== YARS2, Tyrosine--tRNA ligase, mitochondrial, Homo sapiens [Q9Y2Z4] (entries 1 to 249 of 747) ==

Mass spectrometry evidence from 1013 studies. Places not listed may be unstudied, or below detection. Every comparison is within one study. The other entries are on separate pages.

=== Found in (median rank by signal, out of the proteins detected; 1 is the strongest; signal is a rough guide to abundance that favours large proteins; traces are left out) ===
• OV231 cells	#510 of 7200 (1 study)
• PEO1 cells	#520 of 6300 (1 study)
• prostate tumor orthograft (Homo sapiens with Mus musculus)	#430 of 3000 (1 study)
• 2102Ep cells	#480 of 3200 (1 study)
• OVCAR-3 cells	#800 of 8700 (2 studies, 330 to 1300)
• SKOV3-IP1 cells	#690 of 6300 (1 study)
• NCI-H838 cells	#490 of 3100 (1 study)
• LS1034 cells	#820 of 7900 (1 study)
• PSN1 cells	#980 of 8900 (1 study)
• oocytes	#450 of 1900 (1 study)
• SU.86.86 cells	#980 of 7900 (1 study)
• Patu-T cells	#580 of 2800 (1 study)
• retinal pigment epithelium	#950 of 7100 (1 study)
• A549 cells (Homo sapiens with Human adenovirus C serotype 5)	#860 of 5600 (1 study)
• MIA PaCa-2 cells	#850 of 5200 (12 studies, middle half 700 to 1200)
• NT2 cells	#930 of 6100 (2 studies, 760 to 1100)
• OV81.2 cells	#1000 of 7200 (1 study)
• occipital artery	#810 of 4200 (1 study)
• gastric cancer cell lines	#1200 of 7500 (1 study)
• LM3 cells	#990 of 5300 (1 study)
• SF188 cells	#720 of 2800 (1 study)
• HBLAK cells	#690 of 2400 (1 study)
• SCaBER cells	#1000 of 5400 (1 study)
• 2-cell embryo	#1100 of 6100 (1 study)
• N/TERT-1 keratinocytes	#1200 of 6900 (1 study)
• Calu-3 cells	#1200 of 7400 (2 studies, 980 to 1500)
• cultured cancer cells	#1300 of 8300 (1 study)
• pancreatic cancer cells	#1200 of 6300 (3 studies, 1000 to 1300)
• SW1463 cells	#1400 of 8600 (1 study)
• bladder cancer cell lines	#1000 of 4900 (1 study)
• SK-OV-3 cells	#970 of 4400 (4 studies, 560 to 2400)
• colon goblet cells	#1200 of 6800 (1 study)
• NCI-H660 cells	#1400 of 9500 (1 study)
• KYSE-270 cells	#1300 of 8300 (1 study)
• cervical squamous cell carcinoma cells	#1200 of 6300 (1 study)
• GSC456 glioblastoma stem cells	#1300 of 7000 (1 study)
• transplanted colon organoids	#1000 of 4700 (1 study)
• osteosarcoma cells	#1300 of 7100 (1 study)
• germinal vesicle oocytes	#1200 of 6000 (1 study)
• D283 Med cells	#1500 of 9600 (1 study)
• Caco-2 cells (Homo sapiens with Severe acute respiratory syndrome coronavirus 2)	#1100 of 5100 (4 studies, 860 to 2100)
• NCI-H23 cells	#1100 of 5400 (2 studies, 680 to 1600)
• Caco-2 cells	#1100 of 4900 (6 studies, 730 to 2300)
• fibroblasts (Homo sapiens with Human betaherpesvirus 5)	#1300 of 6900 (1 study)
• induced hepatocytes	#1200 of 5900 (1 study)
• VM-Cub-1 cells	#780 of 2400 (1 study)
• proximal tubular epithelial cells	#1300 of 6400 (1 study)
• T-REx-293 cells	#1400 of 7100 (2 studies, 930 to 1800)
• embryonic stem cells	#1400 of 7100 (6 studies, 930 to 2500)
• JHOC-5 cells	#1400 of 6900 (2 studies, 1200 to 1600)
• iPSC-derived astrocytes	#1400 of 6800 (4 studies, 580 to 3300)
• Huh7 cells (Homo sapiens with MERS coronavirus)	#1400 of 6900 (1 study)
• H441 cells	#1400 of 7600 (3 studies, 55 to 2200)
• AMO-1 cells	#1200 of 5300 (1 study)
• RD cells	#1500 of 7700 (2 studies, 1300 to 1700)
• lymphoma cell lines	#1600 of 9100 (1 study)
• SW1710 cells	#850 of 2500 (1 study)
• HEK293 Flp-In cells	#1600 of 8400 (1 study)
• induced neurons	#1500 of 7600 (3 studies, 1500 to 3200)
• H1299 cells	#1500 of 7300 (3 studies, 1200 to 2600)
• BxPC-3 cells	#990 of 3300 (3 studies, 970 to 1600)
• Calu-3 cells (Homo sapiens with Severe acute respiratory syndrome coronavirus 2)	#1500 of 7400 (4 studies, 1100 to 2300)
• SW480 and SW620 cells	#1000 of 3700 (1 study)
• H4 neuroglioma cells	#1000 of 3500 (1 study)
• SW620 cells	#1400 of 6500 (5 studies, 1100 to 2000)
• 293T cells (Homo sapiens with Severe acute respiratory syndrome coronavirus 2)	#1500 of 7600 (1 study)
• hESC-derived organoids	#1500 of 7200 (1 study)
• temporal artery	#1100 of 4200 (1 study)
• KM12SM cells	#1500 of 6700 (1 study)
• colon organoids	#1300 of 5400 (2 studies, 1000 to 1600)
• Huh7 cells (Homo sapiens with SARS coronavirus)	#1400 of 6500 (1 study)
• lung microvascular endothelial cells	#1200 of 4600 (1 study)
• pancreatic cancer cell lines	#1100 of 3500 (1 study)
• N/TERT keratinocytes	#1200 of 4700 (1 study)
• Mast97 cells	#1700 of 8700 (1 study)
• induced pluripotent stem cells	#1600 of 7500 (16 studies, middle half 1300 to 2000)
• MAST109 cells	#1700 of 8700 (1 study)
• KMS-34 cells	#1300 of 4700 (1 study)
• RKO cells	#1300 of 5200 (9 studies, middle half 1000 to 1600)
• HCCLM3 cells	#1400 of 5800 (1 study)
• QBI-293 cells	#1500 of 7000 (1 study)
• KM12C cells	#1500 of 6800 (1 study)
• HMy2.C1R cells	#1600 of 7700 (1 study)
• Huh7 cells (Homo sapiens with Severe acute respiratory syndrome coronavirus 2)	#1400 of 5900 (2 studies, 1400 to 1500)
• BT40 cells	#1300 of 4600 (1 study)
• 1411H cells	#870 of 2100 (1 study)
• giant cell tumor of bone cells	#1600 of 7000 (1 study)
• naive pluripotent stem cells	#1200 of 4300 (1 study)
• patient-derived tumoroids	#1600 of 6600 (1 study)
• low-grade serous ovarian cancer cells	#1100 of 3400 (1 study)
• NIH:OVCAR-3 cells	#1300 of 4900 (1 study)
• glioma stem cells	#1600 of 7000 (3 studies, 1400 to 1700)
• glioblastoma stem cells	#1000 of 2900 (2 studies, 520 to 1600)
• trophoblast stem cells	#1400 of 5200 (2 studies, 1100 to 1700)
• heart left ventricle	#1600 of 6800 (2 studies, 1500 to 1700)
• OECM-1 cells	#1600 of 6700 (1 study)
• 1BR3-hTERT cells	#1700 of 7400 (1 study)
• limbal epithelial stem cells	#1300 of 4100 (1 study)
• 1321N1 cells	#2000 of 11000 (1 study)
• MKN45 cells	#970 of 2400 (1 study)
• cultured adipocytes	#1500 of 6000 (1 study)
• VCaP cells	#1600 of 6300 (2 studies, 1500 to 1700)
• iPSC-derived cardiac cells	#1600 of 6800 (1 study)
• EA.hy926 cells	#1800 of 7900 (2 studies)
• 293T cells	#1500 of 5400 (2 studies, 1400 to 1500)
• H4 cells	#1400 of 5100 (1 study)
• Huh7 cells	#1700 of 7300 (10 studies, middle half 1600 to 2400)
• LUHMES cells	#1400 of 4700 (2 studies, 1300 to 1400)
• MNT-1 cells	#1500 of 5800 (2 studies, 1100 to 2000)
• HEK293T cells (Homo sapiens with Severe acute respiratory syndrome coronavirus 2)	#1500 of 5200 (1 study)
• LNCaP cells	#1400 of 5000 (8 studies, middle half 1100 to 1500)
• prostate cancer cells	#1900 of 8400 (2 studies, 1500 to 2200)
• HEK293 cells	#1600 of 5900 (48 studies, middle half 1300 to 2100)
• ovarian clear cell carcinoma cells	#1600 of 6100 (1 study)
• KCNR cells	#1900 of 8700 (1 study)
• Hep3B2.1-7 cells	#1700 of 6600 (1 study)
• tonsil	#1500 of 5000 (1 study)
• 22Rv1 cells	#1500 of 5100 (9 studies, middle half 1300 to 1900)
• head and neck squamous cell carcinoma tumor	#2000 of 9200 (1 study)
• Flp-In T-REx 293 cells	#1900 of 8300 (1 study)
• U2OS cells	#1500 of 5000 (19 studies, middle half 900 to 1700)
• ACH-3P cells	#1100 of 2600 (1 study)
• enteroids	#1700 of 6300 (1 study)
• pericytes	#1700 of 6500 (1 study)
• UPMM3 cells	#1200 of 3200 (1 study)
• T47D cells	#1500 of 4800 (7 studies, 1100 to 1900)
• EBC-1 cells	#1800 of 7100 (1 study)
• blastocyst	#1600 of 5800 (1 study)
• fibroblasts	#1800 of 7300 (3 studies, 1700 to 4200)
• colorectal cancer organoids	#1700 of 6200 (3 studies, 1300 to 2300)
• A1847 cells	#1400 of 4400 (1 study)
• A2780 cells	#1900 of 7300 (3 studies, 1700 to 1900)
• cancer cell lines	#1800 of 6900 (2 studies, 870 to 2700)
• colon cancer cells	#1700 of 6100 (1 study)
• RH36 cells	#1400 of 4300 (1 study)
• MCF10A cells	#1700 of 6300 (7 studies, 1300 to 2100)
• SNU-423 cells	#1800 of 6600 (1 study)
• KM12 cells	#1600 of 5500 (2 studies, 1400 to 1800)
• iPSC-derived endothelial cells	#1800 of 6700 (1 study)
• A549-ACE2 cells (Homo sapiens with Severe acute respiratory syndrome coronavirus 2)	#1700 of 5700 (3 studies, 1600 to 1800)
• SW480 cells	#1800 of 6700 (8 studies, middle half 1600 to 2000)
• RT-112 cells	#1100 of 2600 (1 study)
• HEK293A cells	#1500 of 4400 (1 study)
• valve interstitial cells	#1900 of 7600 (1 study)
• HepG2 cells	#1700 of 5800 (21 studies, middle half 1500 to 2000)
• U-87 MG cells	#1900 of 7400 (3 studies, 1700 to 2200)
• skin tumor	#1800 of 6500 (1 study)
• MEG-01 cells	#1900 of 7300 (2 studies, 1600 to 2200)
• CA1 region of hippocampus	#1600 of 5300 (1 study)
• organotypic epidermis	#1800 of 6700 (1 study)
• Ramos cells	#1500 of 4500 (5 studies, 1300 to 1900)
• gingival epithelial cells	#760 of 1100 (1 study)
• stem cell-derived cerebral organoids	#1700 of 5600 (1 study)
• OVCAR-8 cells	#1800 of 6300 (2 studies, 1200 to 2400)
• bronchial epithelial cells (Homo sapiens with Severe acute respiratory syndrome-related coronavirus)	#1700 of 5400 (1 study)
• SEM cells	#2000 of 8100 (1 study)
• A549 cells (Homo sapiens with Influenza A virus)	#1900 of 7100 (4 studies, 1700 to 2100)
• intestine	#1200 of 2600 (1 study)
• A431/CCKBR cells	#1300 of 3500 (1 study)
• intestinal epithelial cell monolayers	#1700 of 5500 (1 study)
• iPSC-derived cardiomyocytes	#1800 of 6100 (6 studies, 1500 to 2300)
• CD4+ CAR-T cells	#1600 of 5100 (1 study)
• BT-20 cells	#2100 of 8100 (1 study)
• PL-21 cells	#1700 of 5700 (1 study)
• Kasumi-1 cells	#1500 of 4500 (3 studies, 1000 to 1900)
• MCF7 and T47D cells	#2000 of 7400 (1 study)
• CHLA-266 cells	#1200 of 2700 (1 study)
• H1688 cells	#1100 of 2200 (1 study)
• kidney tubular epithelial cells	#2200 of 9200 (1 study)
• NCI-H929 cells	#2100 of 8500 (1 study)
• ML-2 cells	#1800 of 5800 (1 study)
• Panc-1 cells	#1800 of 6200 (6 studies, 400 to 2500)
• A549-ACE2 cells (Homo sapiens with Severe acute respiratory syndrome-related coronavirus)	#1700 of 5700 (1 study)
• A-498 cells	#2000 of 7400 (1 study)
• A549-ACE2 cells	#1700 of 5700 (3 studies, 1700 to 1800)
• SCC61 cells	#1300 of 3300 (1 study)
• HEK293T cells	#1700 of 5400 (40 studies, middle half 1200 to 1900)
• HK-2 cells	#1600 of 4600 (2 studies, 940 to 2200)
• LGG275 astrocytoma cells	#1700 of 5300 (1 study)
• bronchial epithelial cells (Homo sapiens with Severe acute respiratory syndrome coronavirus 2)	#1700 of 5400 (1 study)
• LS180 cells	#2400 of 11000 (1 study)
• RPE1 cells	#1500 of 4300 (2 studies, 1300 to 1700)
• NALM-6 cells	#2100 of 8100 (1 study)
• KURAMOCHI cells	#1700 of 5100 (1 study)
• HL-60 cells	#1800 of 5700 (3 studies, 1500 to 2500)
• HPAC cells	#1800 of 6100 (1 study)
• low-grade serous ovarian carcinoma cell lines	#1700 of 5500 (1 study)
• GAMG cells	#2000 of 7000 (2 studies, 1300 to 2700)
• pancreatic stellate cells	#1500 of 4200 (1 study)
• NUGC-4 cells	#1100 of 2300 (1 study)
• A673 cells	#1800 of 5900 (2 studies, 1000 to 2600)
• NCI-H292 cells	#1100 of 2000 (1 study)
• iPSC-derived cardiomyocyte differentiation culture	#1600 of 4400 (1 study)
• IGROV1 cells	#1700 of 5200 (1 study)
• HEL cells	#1800 of 5500 (1 study)
• SK-MEL-28 cells	#2000 of 7000 (2 studies, 1400 to 2600)
• OVSAHO cells	#1700 of 5000 (1 study)
• HCT116 cells	#1800 of 5600 (30 studies, middle half 1400 to 2200)
• brain endothelial cells	#2200 of 8500 (1 study)
• iPSC-derived neural cells	#2200 of 8300 (1 study)
• SQ20B cells	#1400 of 3200 (1 study)
• HFFF2 cells (Homo sapiens with Human betaherpesvirus 5)	#2000 of 6800 (1 study)
• A549 cells	#1900 of 6300 (28 studies, middle half 1500 to 2600)
• GP2d cells	#1900 of 6200 (1 study)
• umbilical vein endothelial cells	#1800 of 5600 (4 studies, 1200 to 2600)
• SUIT-2.028 cells	#1000 of 1700 (1 study)
• HMC3 cells	#2200 of 8100 (2 studies, 2100 to 2300)
• pluripotent stem cells	#1800 of 5600 (1 study)
• dermal microvascular endothelial cells	#2000 of 6700 (2 studies, 1200 to 2700)
• CD4+ T cells	#2100 of 7700 (2 studies, 1400 to 2800)
• HT-29 cells	#2000 of 7100 (6 studies, 790 to 2400)
• iPS cells	#1500 of 3800 (4 studies, 870 to 1800)
• UPMM2 cells	#1300 of 3000 (1 study)
• T24 cells	#1800 of 5700 (3 studies, 1400 to 2000)
• LN-229 cells	#1300 of 2900 (1 study)
• lung adenocarcinoma cells	#2100 of 7100 (2 studies, 1200 to 2900)
• hTERT RPE-1 cells	#2100 of 7100 (3 studies, 1500 to 3600)
• AsPC-1 cells	#1500 of 4000 (3 studies, 1300 to 2900)
• PNT1A cells	#1800 of 5300 (1 study)
• A549 cells (Homo sapiens with Simian adenovirus Y25 with Severe acute respiratory syndrome coronavirus 2)	#2000 of 6400 (1 study)
• MFM223 and MDA-MB-231 cells	#2000 of 6900 (1 study)
• iPSC-derived podocytes	#1400 of 3400 (1 study)
• lung endothelial cells	#2300 of 8500 (1 study)
• paraganglioma	#1500 of 3500 (1 study)
• LNCaP AI cells	#2000 of 6700 (1 study)
• CuFi-5 cells	#1500 of 3700 (1 study)
• midbrain organoids	#2000 of 6300 (1 study)
• mesenchymal stem cells	#2000 of 6300 (3 studies, 1800 to 2900)
• SIG-M5 cells	#1900 of 5800 (1 study)
• UM-UC-3 cells	#1600 of 4100 (2 studies, 1100 to 2200)
• NCI-H1568 cells	#2100 of 7200 (1 study)
• HUVEC-CS cells	#1900 of 5900 (1 study)
• MOLM-13 cells	#2200 of 7600 (2 studies, 1800 to 2600)
• SNU-C5 cells (Homo sapiens with Escherichia coli)	#2400 of 9100 (1 study)
• SK-BR-3 cells	#1900 of 5600 (1 study)
• BE(2)-C cells	#1900 of 5400 (2 studies, 1500 to 2300)
• ovarian tumor	#2200 of 7300 (3 studies, 1800 to 3100)
• vertebra bone marrow	#1900 of 5400 (1 study)
• Panc 10.05 cells	#1900 of 5500 (1 study)
• cultured breast cell line	#2100 of 6900 (1 study)
• PL45 cells	#1300 of 2500 (1 study)
• SeAx cells	#1500 of 3500 (1 study)
• MOLT-4 cells	#1900 of 5600 (2 studies, 1500 to 2300)
• LX-2 cells	#2200 of 7300 (2 studies, 1500 to 2800)
• kidney endothelial cells	#2400 of 8500 (1 study)
• HepAD38 cells	#1700 of 4400 (1 study)
• neural stem cells	#2300 of 8400 (2 studies, 2300 to 2400)
• cerebral organoids	#2000 of 6100 (6 studies, 1600 to 3700)
• EOL-1 cells	#2000 of 5900 (1 study)